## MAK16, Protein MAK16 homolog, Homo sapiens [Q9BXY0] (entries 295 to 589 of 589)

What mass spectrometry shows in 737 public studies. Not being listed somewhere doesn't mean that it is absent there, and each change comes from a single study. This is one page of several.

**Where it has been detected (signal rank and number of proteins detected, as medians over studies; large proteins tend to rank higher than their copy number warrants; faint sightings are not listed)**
• PSN1 cells — #3800 of 8900 (1 study)
• glioblastoma cells — #3400 of 7200 (3 studies, 1400 to 6000)
• keratinocytes — #2600 of 4300 (3 studies, 1800 to 2600)
• Caki-2 cells — #2300 of 3300 (1 study)
• A549 cells (Homo sapiens with Influenza B virus) — #2900 of 5300 (1 study)
• MFM223 and MDA-MB-231 cells — #3300 of 6900 (1 study)
• mesangial cells — #3300 of 6800 (1 study)
• Ewing sarcoma xenograft tumors (Homo sapiens with Mus musculus) — #3000 of 5600 (1 study)
• iPSC-derived neuronal cells — #3600 of 7600 (1 study)
• NCI-H929 cells — #3800 of 8500 (1 study)
• placenta barrier model — #3400 of 7000 (1 study)
• OE33 cells — #3000 of 5500 (1 study)
• H4 cells — #2900 of 5100 (1 study)
• dermal microvascular endothelial cells — #3300 of 6700 (2 studies, 3200 to 3500)
• fibroblasts (Homo sapiens with Murine respirovirus) — #3500 of 7300 (1 study)
• urothelial cells — #3500 of 7500 (1 study)
• glioma stem cells — #3400 of 7000 (3 studies, 2500 to 6000)
• colorectal cancer organoids — #3300 of 6300 (2 studies, 2500 to 4000)
• blastocyst — #3100 of 5800 (1 study)
• embryoid bodies — #3500 of 7200 (1 study)
• KM12SM cells — #3400 of 6700 (1 study)
• ERα-CALUX cells — #2800 of 4700 (1 study)
• neural stem cells — #3800 of 8400 (2 studies, 3000 to 4500)
• urothelial cells (Homo sapiens with BK polyomavirus) — #3600 of 7500 (1 study)
• skin organoid epidermis — #3500 of 7100 (1 study)
• luminal progenitor cells — #3200 of 5800 (1 study)
• HCT-15 cells — #3100 of 5400 (1 study)
• MUTZ-3 cells — #2700 of 4200 (1 study)
• 1BR3-hTERT cells — #3600 of 7400 (1 study)
• CD34+ bone marrow cells — #2700 of 4100 (1 study)
• neural progenitor cells — #3600 of 7300 (3 studies, 1700 to 3800)
• lentoid bodies — #3900 of 8700 (1 study)
• colon organoids — #3600 of 7500 (1 study)
• low-grade serous ovarian carcinoma cell lines — #3100 of 5500 (1 study)
• 451Lu cells — #2700 of 4000 (1 study)
• KM12C cells — #3500 of 6800 (1 study)
• ARPE-19 cells — #3900 of 8300 (1 study)
• naive T cells — #3100 of 5400 (1 study)
• blood outgrowth endothelial cells — #3900 of 8300 (1 study)
• PL-21 cells — #3200 of 5700 (1 study)
• lung microvascular endothelial cells — #2900 of 4600 (1 study)
• A-498 cells — #3100 of 5300 (2 studies, 2200 to 4000)
• A549-ACE2 cells (Homo sapiens with Severe acute respiratory syndrome coronavirus 2) — #3200 of 5700 (2 studies, 2600 to 3900)
• GAMG cells — #3600 of 7000 (2 studies, 3400 to 3700)
• IGROV1 cells — #3100 of 5200 (1 study)
• TEX cells — #3500 of 6800 (1 study)
• peripheral blood leukocytes — #2800 of 4100 (1 study)
• organotypic epidermis — #3500 of 6700 (1 study)
• A549-ACE2 cells (Homo sapiens with Severe acute respiratory syndrome-related coronavirus) — #3000 of 4800 (1 study)
• Mast97 cells — #4100 of 8700 (1 study)
• endometrium — #2800 of 4000 (1 study)
• Panc-1 cells — #3600 of 6800 (4 studies, 2500 to 4900)
• iPSC-derived astrocytes — #3700 of 6900 (3 studies, 2600 to 4400)
• PC-3 cells — #3800 of 7500 (4 studies, 2200 to 4800)
• HFFF-TERT fibroblasts (Homo sapiens with Human betaherpesvirus 5) — #3700 of 7000 (2 studies, 3600 to 3800)
• BT40 cells — #3000 of 4600 (1 study)
• HPAF-II cells — #3100 of 4900 (1 study)
• Hep3B2.1-7 cells — #3600 of 6600 (1 study)
• intermediate monocytes — #2900 of 4100 (1 study)
• A549-ACE2 cells — #3400 of 5700 (2 studies, 2700 to 4100)
• pancreatic stellate cells — #2900 of 4200 (1 study)
• EOL-1 cells — #3500 of 5900 (1 study)
• hepatic stellate cells — #3600 of 6400 (1 study)
• SW1990 cells — #3800 of 7000 (1 study)
• Huh7 xenograft tumor (Homo sapiens with Mus musculus) — #3000 of 4400 (1 study)
• choroid plexus organoids — #3600 of 6300 (1 study)
• LM3 cells — #3300 of 5300 (1 study)
• pancreas — #3400 of 5500 (2 studies, 2700 to 4100)
• cultured breast cell line — #3800 of 6900 (1 study)
• memory T cells — #3400 of 5500 (1 study)
• MM6 cells — #3500 of 5900 (1 study)
• pancreatic neuroendocrine neoplasm — #3800 of 7000 (1 study)
• ML-2 cells — #3500 of 5800 (1 study)
• Mono-Mac-6 cells — #3600 of 6000 (1 study)
• N/TERT keratinocytes — #3200 of 4700 (1 study)
• MRC-5 cells — #3200 of 4700 (2 studies, 2300 to 4100)
• SNU-387 cells — #3700 of 6300 (2 studies, 2600 to 4800)
• ovarian clear cell carcinoma cells — #3600 of 6100 (1 study)
• VCaP cells — #3700 of 6300 (2 studies, 3500 to 3900)
• osteoblasts — #3900 of 7100 (1 study)
• Ishikawa cells — #3900 of 6800 (1 study)
• iPSC-derived dopaminergic neurons — #4400 of 8800 (1 study)
• SKOV3-IP1 cells — #3700 of 6300 (1 study)
• colorectal tumor — #4200 of 8000 (2 studies, 2900 to 5600)
• exocrine pancreas — #3600 of 5800 (2 studies, 2900 to 4300)
• brain microvascular endothelial cells — #3500 of 5300 (3 studies, 3000 to 3500)
• MAST109 cells — #4500 of 8700 (1 study)
• NIH:OVCAR-3 cells — #3400 of 4900 (1 study)
• JJN-3 cells — #4400 of 8400 (1 study)
• HFF-1 cells (Homo sapiens with Human betaherpesvirus 5) — #3400 of 5100 (1 study)
• SD-1 cells — #3700 of 5700 (1 study)
• pericytes — #4000 of 6500 (1 study)
• SET-2 cells — #3800 of 5900 (1 study)
• induced hepatocytes — #3800 of 5900 (1 study)
• gingival fibroblasts (Homo sapiens with Human alphaherpesvirus 1) — #3600 of 5200 (1 study)
• NCI-H292 cells — #3800 of 6000 (1 study)
• HFFF2 cells — #4100 of 6700 (1 study)
• OECM-1 cells — #4100 of 6700 (1 study)
• TT cells — #4500 of 8100 (1 study)
• HFFF2 cells (Homo sapiens with Human betaherpesvirus 5) — #4100 of 6800 (1 study)
• PNT1A cells — #3700 of 5300 (1 study)
• Huh7 cells (Homo sapiens with MERS coronavirus) — #4200 of 6900 (1 study)
• esophagus — #3900 of 6000 (1 study)
• neurons — #3800 of 5800 (1 study)
• enteroids — #4000 of 6300 (1 study)
• OCI-Ly1 cells — #4500 of 7900 (1 study)
• fibroblasts (Homo sapiens with human cytomegalovirus) — #4100 of 6600 (1 study)
• BT-20 cells — #4600 of 8100 (1 study)
• double-positive cells — #3900 of 5800 (1 study)
• foreskin fibroblasts — #4400 of 7200 (1 study)
• MRC-5 cells (Homo sapiens with Simian adenovirus Y25 with Severe acute respiratory syndrome coronavirus 2) — #3900 of 5900 (1 study)
• medulloblastoma tumor — #4700 of 8300 (1 study)
• LNCaP AI cells — #4200 of 6700 (1 study)
• breast — #3900 of 5900 (1 study)
• Huh7 cells (Homo sapiens with SARS coronavirus) — #4100 of 6500 (1 study)
• DKFZ-BT66 cells — #3900 of 5700 (1 study)
• jejunal enteroids — #4200 of 6700 (1 study)
• pericytes (Homo sapiens with Severe acute respiratory syndrome coronavirus 2) — #4200 of 6500 (1 study)
• SW1463 cells — #4800 of 8600 (1 study)
• pericytes (Homo sapiens with Human immunodeficiency virus 1 with Severe acute respiratory syndrome coronavirus 2) — #4200 of 6500 (1 study)
• medulloblastoma — #4600 of 7700 (2 studies)
• iPSC-derived neural cells — #4800 of 8300 (1 study)
• germinal vesicle oocytes — #4100 of 6000 (1 study)
• cultured adipocytes — #4200 of 6000 (1 study)
• ovarian tumor — #4800 of 7700 (2 studies, 3500 to 6100)
• lymphoma cell lines — #5300 of 9100 (1 study)
• prostate cancer organoids — #4700 of 7100 (1 study)
• liver metastasis — #4700 of 7000 (1 study)
• NCI-H660 cells — #5500 of 9500 (1 study)
• kidney tubular epithelial cells — #5500 of 9200 (1 study)
• melanoma — #4900 of 7400 (2 studies, 4700 to 5100)
• retinal pigment epithelium — #4900 of 7100 (1 study)
• renal proximal tubular epithelial cells — #5100 of 7500 (1 study)
• renal proximal tubular epithelial cells (Homo sapiens with BK polyomavirus) — #5100 of 7500 (1 study)

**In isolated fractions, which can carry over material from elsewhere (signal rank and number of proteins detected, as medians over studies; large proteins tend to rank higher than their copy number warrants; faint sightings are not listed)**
• HCT116 cells, nucleoli — #62 of 970 (1 study)
• foreskin fibroblasts, nucleus — #320 of 4500 (1 study)
• H1299 cells, nuclear inclusions — #300 of 3300 (1 study)
• IMR-90 cells, insoluble fraction — #620 of 7300 (1 study)
• KBM-7 cells, chromatin — #440 of 3200 (1 study)
• HCT116 cells, nucleus — #480 of 2700 (1 study)
• HEK293 cells, chromatin — #640 of 4500 (1 study)
• naive pluripotent stem cells, chromatin — #730 of 5600 (1 study)
• SU-DHL-5 cells, chromatin — #570 of 3400 (1 study)
• NCI-H358 tumoroids, extracellular matrix extract — #500 of 2500 (1 study)
• iPSC-derived cardiac fibroblast matrix, decellularized extracellular matrix — #790 of 5700 (1 study)
• RPE1 cells, chromatin — #790 of 4600 (1 study)
• U2OS cells, chromatin — #800 of 4100 (2 studies, 350 to 1200)
• U2OS cells, microtubule-enriched residue — #670 of 2800 (1 study)
• U2OS cells, nucleus — #750 of 3100 (1 study)
• Huh7 cells, nucleus — #890 of 4200 (1 study)
• MDA-MB-231 cells, nucleus — #940 of 4600 (1 study)
• HEK293 cells, Sarkosyl-soluble fraction — #840 of 3300 (1 study)
• engineered vascular tissue, ECM-enriched extract (guanidine) — #1500 of 7800 (1 study)

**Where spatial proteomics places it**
• nucleus — U2OS cells, NCI-H1975 cells, NCI-H2009 cells, NCI-H727 cells, Flp-In 293 cells, iNeurons, CFBE41o- cells
• nucleolus — HEK293 cells, THP-1 cells
• nucleus, including nucleolus — HCC827 cells, MCF7 cells, NCI-H322 cells, U251 cells

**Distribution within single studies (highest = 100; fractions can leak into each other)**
• BT-549 cells 100, LCC2 cells 72, HCC1187 cells 71, HCC1569 cells 67, down to HCC70 cells 40
• induced pluripotent stem cells 100, embryoid bodies 71, foreskin fibroblasts 52
• embryonic stem cells 100, embryoid bodies 81, foreskin fibroblasts 56
• MOLM-13 cells 100, OCI-AML5 cells 98, SIG-M5 cells 95, PLB-985 cells 91, down to THP-1 cells 39
• KYSE-270 cells 100, SU.86.86 cells 83, COR-L24 cells 43, TT cells 20
• SK-N-AS cells 100, Jurkat cells 90, HEK293T cells 41, CAL-33 cells 29
• HCT116 cells 100, U2OS cells 54, HEK293T cells 49, RPE1 cells 45
• HepG2 cells 100, PLC/PRF/5 cells 76, HLF cells 69, HLE cells 65, down to SNU-182 cells 14
• K562 cells 100, SK-MEL-2 cells 88, Jurkat cells 87, SK-MEL-147 cells 87, down to MCF7 cells 33
• AsPC-1 cells 100, MIA PaCa-2 cells 56, SW1990 cells 38, PANC-1 cells 31, down to HPAC cells 11
• HepG2 cells 100, PLC/PRF/5 cells 76, HLF cells 68, HLE cells 65, down to SNU-182 cells 14
• GIN28 cells 100, GIN8 cells 79, astrocytes 77, GIN31 cells 47
• fractions of neural stem cells: nucleus 100, whole 23, cytosol 20
• K562 cells 100, MOLM-16 cells 47, NOMO-1 cells 12

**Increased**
• CR-1-31-B (10 nM, 36 h) vs DMSO, in human A375 melanoma cells: 1.5× (n=4)
• NS1 G184R vs NS1 G184 virus (dsRNA-binding mutant, F103/M106 background), in human A549 cells: 1.6× (n=6)
• tubercidin vs DMSO, SARS-CoV-2 infected, in human A549-ACE2 cells: 2.3× (n=4)
• EBV infection (2 days) vs uninfected, in primary B cells isolated from human peripheral blood and cultured: 1.6× (n=3)
• EBV infection (4 days) vs uninfected, in primary B cells isolated from human peripheral blood and cultured: 1.7× (n=3)
• EBV infection (7 days) vs uninfected, in primary B cells isolated from human peripheral blood and cultured: 1.5× (n=3)
• colon tumour vs non-tumour mucosa, in extracellular vesicles isolated from the interstitium of human colon tissue: 5.6× (n=10)
• orthochromatic stage vs polychromatophilic stage, in FACS-sorted erythroid cells from in vitro differentiation of human CD34+ hematopoietic stem and progenitor cells: 3.7× (n=4)
• 15 µM BI8626 (24 h) vs DMSO vehicle, in human HEK293T cells: 1.9× (n=4)
• poliovirus (3 h) vs mock, in polysomes isolated from human Huh7 cells: 3.5× (n=3)
• poliovirus (4 h) vs mock, in polysomes isolated from human Huh7 cells: 4× (n=3)
• day 5 vs day 3 of doxycycline-induced NGN3 differentiation, in human NGN3-inducible iPSC-derived neurons (NGN3m line) differentiated in culture: 2× (n=3)
• activation for 6 h vs unstimulated, in human Jurkat T cells: 1.6× (n=3)
• LNCaP prostate cancer cells vs benign RWPE-1 cells, both in MEM, in human LNCaP prostate cancer cells vs human RWPE-1 benign prostate epithelial cells: 1.6× (n=3)
• 12 h after enzymatic dissociation vs undissociated monolayer, in human induced pluripotent stem cell-derived retinal pigment epithelium monolayers: 1.6× (n=3)
• 48 h after enzymatic dissociation vs undissociated monolayer, in human induced pluripotent stem cell-derived retinal pigment epithelium monolayers: 1.5× (n=3)

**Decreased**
• riboflavin-deficient vs 1 µM riboflavin medium, 144 h, in human A375 melanoma cells: 3.6× (n=5)
• BRAF-inhibitor-resistant A375R vs parental A375, both DMSO-treated, in BRAF-inhibitor-resistant human A375R melanoma cells selected with PLX4032 vs human A375 melanoma cells: 1.7× (n=4)
• day 43 vs day 0 of differentiation, in human cerebral organoids derived from stem cells: 1.6× (n=4)
• day 70 vs day 0 of differentiation, in human cerebral organoids derived from stem cells: 2.1× (n=4)
• day 120 vs day 0 of differentiation, in human cerebral organoids derived from stem cells: 2.1× (n=4)
• LIN28B siRNA vs non-targeting control siRNA, in human Daoy medulloblastoma cells: 1.7× (n=3)
• embryoid bodies vs iPSCs, in embryoid bodies differentiated from human hi12 iPSCs vs human hi12 induced pluripotent stem cells: 1.4× (n=3)
• chloroquine vs untreated, in human Hap1 cells: 1.5× (n=2)
• chloroquine vs untreated, both DDI2 knockout, in human Hap1 cells: 1.7× (n=2)
• TGFB1 (10 ng/mL, 48 h) vs untreated, in human HCCLM3 hepatocellular carcinoma cells: 1.5× (n=3)
• chronic heat stress 39 °C for 4 days vs 37 °C, Hsp90α knockout, in human HEK293T cells: 1.6× (n=3)
• MG132 vs DMSO in cysteine-free medium, in human HEK293T cells: 1.8× (n=4)
• day 12 of hepatogenic differentiation vs day 0 undifferentiated, in human induced pluripotent stem cells undergoing hepatogenic differentiation: 2.6× (n=4)
• day 12 of HC3X differentiation vs day 0 undifferentiated, in human induced pluripotent stem cells undergoing hepatogenic differentiation: 3× (n=4)
• day 20 of HC3X differentiation vs day 0 undifferentiated, in human induced pluripotent stem cells undergoing hepatogenic differentiation: 4× (n=4)
• elesclomol with CuCl2 vs vehicle (DMSO), in human HT-1080 fibrosarcoma cells: 1.4× (n=3)
• RSL3 vs vehicle (DMSO), in human HT-1080 fibrosarcoma cells: 1.4× (n=3)
• SARS-CoV infection (48 h) vs mock, in human Huh7 hepatoma cells: 1.5× (n=3)
• Inflachromene (5 days) vs untreated, in proliferative early-passage human IMR90 lung fibroblasts: 2.8× (n=3)
• induced hepatocytes vs iPSCs, both control, in induced hepatocytes differentiated from human iPSCs in culture vs human induced pluripotent stem cells: 2× (n=5)
• Ngn2-induced neurons (18 days) vs hiPSCs, in human hiPSC-derived Ngn2-induced neurons vs human hiPSCs: 2.7× (n=2)
• day 7 of neuronal induction vs undifferentiated iPSCs, in human iPSC-derived cells carrying doxycycline-inducible NGN2, cultured feeder-free: 1.7× (n=3)
• day 14 of neuronal induction vs undifferentiated iPSCs, in human iPSC-derived cells carrying doxycycline-inducible NGN2, cultured feeder-free: 1.8× (n=3)
• day 60 vs day 5 of maturation, cTnC D65A mutant, in human iPSC-derived cardiomyocytes: 7.1× (n=3)
• day 17 of differentiation vs day 0, in human induced pluripotent stem cells differentiated into keratinocytes in culture: 2.3× (n=5)
• day 10 of neuronal differentiation vs undifferentiated iPSCs, in human KOLF2.1J iPSCs differentiated into neurons in culture: 2.1× (n=5)
• day 14 of neuronal differentiation vs undifferentiated iPSCs, in human KOLF2.1J iPSCs differentiated into neurons in culture: 2× (n=5)
• day 21 of neuronal differentiation vs undifferentiated iPSCs, in human KOLF2.1J iPSCs differentiated into neurons in culture: 2.3× (n=5)
• day 28 of neuronal differentiation vs undifferentiated iPSCs, in human KOLF2.1J iPSCs differentiated into neurons in culture: 2.3× (n=5)
• day 3 vs day 0 of doxycycline-induced NGN3 differentiation, in human NGN3-inducible iPSC-derived neurons (NGN3m line) differentiated in culture: 1.9× (n=3)
• day 21 of differentiation vs day 0 iPSCs, in human Ff-I01 iPSCs differentiated into hepatocyte-like cells in 2D culture: 1.7× (n=3)
• day 15 of differentiation vs day 0, wild type, in human LUHMES cells differentiated towards neurons in culture: 3.1× (n=3)
• palbociclib (7 days) vs DMSO, in serum-containing medium, in human MDA-MB-231 breast cancer cells: 1.4× (n=2)
• BMH-21 (18 h) vs untreated, in human MDA-MB-231 breast cancer cells: 1.5× (n=5)
• TR-57 (150 nM, 48 h) vs DMSO vehicle, in human MDA-MB-231 triple-negative breast cancer cells: 2.4× (n=11)
• MDA-MB-231 triple-negative breast cancer cells vs non-tumorigenic MCF-10A cells, in human MDA-MB-231 breast cancer cells vs human MCF-10A breast epithelial cells: 3.7× (n=9)
• IGF1 supplementation vs none, day 7 of differentiation, in primary human myotubes differentiated in culture from skeletal muscle myoblasts in serum-free medium: 2.6× (n=4)
• IGF1 supplementation vs none, day 10 of differentiation, in primary human myotubes differentiated in culture from skeletal muscle myoblasts in serum-free medium: 2× (n=4)
• day 10 vs day 1 of differentiation, with IGF1, in primary human myotubes differentiated in culture from skeletal muscle myoblasts in serum-free medium: 2.9× (n=4)
• 5 uM brequinar (24 h) vs DMSO, in human PaTu-8902 pancreatic cancer cells: 1.4× (n=3)
• 500 nM brequinar (7 days) vs DMSO, in human PaTu-8902 pancreatic cancer cells: 1.4× (n=3)
• 5 uM brequinar (7 days) vs DMSO, in human PaTu-8902 pancreatic cancer cells: 3× (n=3)
• 5 uM brequinar (24 h) vs DMSO, in human PaTu-8988T pancreatic cancer cells: 1.3× (n=3)
• PC3 prostate cancer cells vs benign RWPE-1 cells, both in MEM, in human PC3 prostate cancer cells vs human RWPE-1 benign prostate epithelial cells: 2.6× (n=3)
• STAU1 knockdown vs control, in human RD embryonal rhabdomyosarcoma cells: 1.8× (n=3)
• day 3 vs day 0 of neuronal induction, 2D culture, in human ReNcell neural stem cells differentiated into neurons: 1.3× (n=2)
• day 8 vs day 0 of neuronal induction, 2D culture, in human ReNcell neural stem cells differentiated into neurons: 1.9× (n=2)
• day 18 vs day 0 of neuronal induction, 2D culture, in human ReNcell neural stem cells differentiated into neurons: 1.6× (n=2)
• day 3 vs day 0 of neuronal induction, 3D culture, in human ReNcell neural stem cells differentiated into neurons: 1.5× (n=2); this study has 2 more such comparisons
• retinoic acid (7 days) vs vehicle, in human SH-SY5Y neuroblastoma cells: 1.6× (n=3)
• differentiated vs undifferentiated, wild type, in human SH-SY5Y neuroblastoma cells: 1.9× (n=3)
• FT671 vs DMSO, undifferentiated, in human SH-SY5Y neuroblastoma cells: 1.9× (n=3)
• retinoic acid in 10% FBS for 6 days vs undifferentiated, in human SH-SY5Y neuroblastoma cells: 2.2× (n=3)
• retinoic acid then retinoic acid plus TPA in 10% FBS for 6 days vs undifferentiated, in human SH-SY5Y neuroblastoma cells: 2.2× (n=3)
• retinoic acid in 3% FBS for 6 days vs undifferentiated, in human SH-SY5Y neuroblastoma cells: 2.5× (n=3)
• retinoic acid then retinoic acid plus TPA in 3% FBS for 6 days vs undifferentiated, in human SH-SY5Y neuroblastoma cells: 1.9× (n=3)
• MPP8 knockout vs non-targeting control, in human SK-N-BE2 neuroblastoma cells expressing Cas9: 1.6× (n=3)
• PIK3R2 siRNA vs nonspecific siRNA, in human SKOV3 ovarian cancer cells: 2.3× (n=3)
• 500 nM decitabine vs untreated, in human SKOV3-IP1 ovarian cancer cells: 2.4× (n=3)
• 8 days vs 0 min of differentiation, in human pluripotent stem cells differentiating into cerebral organoids: 1.5× (n=4)
• oxaliplatin vs untreated, both with OGT knockdown, in human SW620 colorectal cancer cells: 31× (n=3)
• temozolomide for 6 days vs untreated, in human U251 glioblastoma cells under continuous temozolomide treatment: 2× (n=5)
• temozolomide for 10 days vs untreated, in human U251 glioblastoma cells under continuous temozolomide treatment: 1.8× (n=5)
• DON vs untreated, in human U937 promonocytic cells: 1.3× (n=3)
• DON plus prostratin vs untreated, in human U937 promonocytic cells: 1.3× (n=3)
• oscillatory shear stress vs static, in human umbilical vein endothelial cells (HUVEC) cultured under flow or static conditions: 1.9× (n=4)

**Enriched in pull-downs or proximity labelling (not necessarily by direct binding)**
• p62 pull-down vs IgG control, untreated cells, in anti-p62 immunoprecipitates from human A549 cells vs IgG control immunoprecipitates from human A549 cells: 6× (n=4)
• ATP5A pull-down vs mitochondrial-targeted control, empty vector, DMSO, in streptavidin pull-downs of mitochondrial fractions from human cultured cells expressing TurboID (BF) fusions: quantified only in ATP5A empty DMSO (n=3)
• BirA*-GR pull-down vs BirA* alone, both vehicle-treated, in BioID streptavidin pull-downs of BirA*-GR from human Flp-In T-REx 293 cells vs streptavidin pull-downs of BirA* control from human Flp-In T-REx 293 cells: 27× (n=2)
• BirA*-ALKBH5 pull-down vs BirA* alone, in streptavidin BioID pull-downs from human HEK293 T-REx Flp-In cells: quantified only in ALKBH5 bait (n=3)
• ADAR1 p110 wild-type bait vs GFP control bait, no interferon, in tagged-bait pull-downs from human Flp-In T-REx 293 cells: quantified only in p110 WT untreated (n=3)
• ADAR1 p110 wild-type bait vs GFP control bait, interferon treated, in tagged-bait pull-downs from human Flp-In T-REx 293 cells: quantified only in p110 WT IFN (n=3)
• ADAR1 p150 wild-type bait vs GFP control bait, interferon treated, in tagged-bait pull-downs from human Flp-In T-REx 293 cells: quantified only in p150 WT IFN (n=3)
• anti-IGF2BP3 pull-down vs control IgG, tunicamycin, in anti-IGF2BP3 or control IgG immunoprecipitates from human HCT116 cells: quantified only in IGF2BP3 tunicamycin (n=3)
• anti-IGF2BP3 pull-down with RNase wash vs control IgG, DMSO vehicle, in anti-IGF2BP3 or control IgG immunoprecipitates from human HCT116 cells: quantified only in IGF2BP3 DMSO RNase (n=3)
• FLAG-PYROXD1 pull-down vs parental control, without NADP+, in anti-FLAG immunoprecipitates from human HEK293 cells expressing FLAG-PYROXD1 vs anti-FLAG immunoprecipitates from human HEK293 cells (parental): 3.5× (n=3)
• FLAG-PYROXD1 pull-down vs parental control, with NADP+, in anti-FLAG immunoprecipitates from human HEK293 cells expressing FLAG-PYROXD1 vs anti-FLAG immunoprecipitates from human HEK293 cells (parental): 2.6× (n=3)
• 3xFLAG-RRP1B pull-down vs empty FLAG vector, with non-targeting siRNA, in anti-FLAG pull-downs from human HEK293T cells: quantified only in RRP1B siCTRL (n=3)
• ERalpha ChIP vs IgG control, in anti-ERalpha chromatin immunoprecipitates from human MCF-7 cells vs anti-IgG chromatin immunoprecipitates from human MCF-7 cells: quantified only in ERalpha ChIP (n=3)
• His6-Max pull-down vs His6-GFP control pull-down, in His6-tagged bait pull-downs on m-IMAC columns from human MCF-7 cell lysate: 3× (n=3, technical repeats)
• CXXC1 pull-down vs IgG control, in anti-IgG, anti-CXXC1 and anti-SETD1 immunoprecipitations from human multiple myeloma cells: quantified only in CXXC1 IP (n=4)

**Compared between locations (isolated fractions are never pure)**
• nucleus vs cytosol, resting cells, in Homo sapiens CD4+ T cells: 4.9× higher (n=3)
• nucleus vs cytoplasm in mock-infected cells, in Homo sapiens cultured cells: 49× higher (n=4)
• embryonic stem cells vs foreskin fibroblasts, in Homo sapiens: quantified only in hESCs (n=3)
• FOXJ1-positive vs FOXJ1-negative epithelium, in laser-microdissected epithelial cells from human fallopian tube lesions and high-grade serous carcinoma: 1.8× lower (n=25)
• fibroblasts vs iPSCs, in Homo sapiens: 1.9× lower (n=3)
• foreskin fibroblasts vs H9 embryonic stem cells, in Homo sapiens: 1.5× lower (n=3)
• foreskin fibroblasts vs HS980 embryonic stem cells, in Homo sapiens: 1.8× lower (n=3)
• nuclear vs cytoplasmic fraction, mock-infected, in Homo sapiens foreskin fibroblasts: quantified only in Nucleus mock (n=3)
• HCT116 vs HCT15 cells, both with BSA vehicle, in Homo sapiens: 2× higher (n=6)
• nuclear fraction vs cytoplasmic fraction, in Homo sapiens HEK293F cells: quantified only in nucleus input (n=4)
• microsomes vs cell lysate, in human HEK293T cells expressing cleavable epitope-tagged REEP5: 2.2× higher (n=3)
• HepG2 cells vs PH5CH hepatocytes, in Homo sapiens: 2.8× higher (n=3)
• HLE cells vs PH5CH hepatocytes, in Homo sapiens: 1.9× higher (n=3)
• HT-29 cells vs iPSCs, in Homo sapiens: 2× lower (n=3)
• HUVECs vs iPSCs, in Homo sapiens: 2.5× lower (n=3)
• nucleus vs whole cell input, in human neural stem cells: 4.3× higher (n=4)
• nucleus vs cytosol, in human neural stem cells: 4.9× higher (n=4)
• SCC-25 cells vs HSC-6 cells, in Homo sapiens: 2.4× lower (n=3)

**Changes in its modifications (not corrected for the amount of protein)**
• K265 acetylation (Q9BXY0): HDAC3 knockout with catalytically inactive HDAC3 vs wild type, in human HAP1 cells: 1.6× higher (n=3)
• K296 acetylation (Q9BXY0): HDAC3 knockout with catalytically inactive HDAC3 vs wild type, in human HAP1 cells: 1.9× higher (n=3)
• S197 phosphorylation (Q9BXY0): hypoxia and glucose deprivation vs normoxia and glucose-replete, in human 5637 bladder cancer cells: 2× lower (n=3)
• S197 and/or S200 phosphorylation (Q9BXY0): LB-100 (4 µM, 12 h) vs untreated, in human SW-480 colorectal adenocarcinoma cells: 1.6× lower (n=4)
• S199 phosphorylation (Q9BXY0): USP7 inhibitor (2 h) vs untreated, in human retinal pigment epithelial cells: 1.3× lower (n=3)
• S199 phosphorylation (Q9BXY0): USP7 inhibitor (4 h) vs untreated, in human retinal pigment epithelial cells: 1.5× lower (n=2)
• S199 phosphorylation (Q9BXY0): okadaic acid vs untreated, in human retinal pigment epithelial cells: 1.3× lower (n=3)
• S200 phosphorylation (Q9BXY0): USP7 inhibitor (2 h) vs untreated, in human retinal pigment epithelial cells: 1.3× lower (n=3)
• S200 phosphorylation (Q9BXY0): USP7 inhibitor (4 h) vs untreated, in human retinal pigment epithelial cells: 1.4× lower (n=2)
• S200 phosphorylation (Q9BXY0): okadaic acid vs untreated, in human retinal pigment epithelial cells: 1.3× lower (n=3)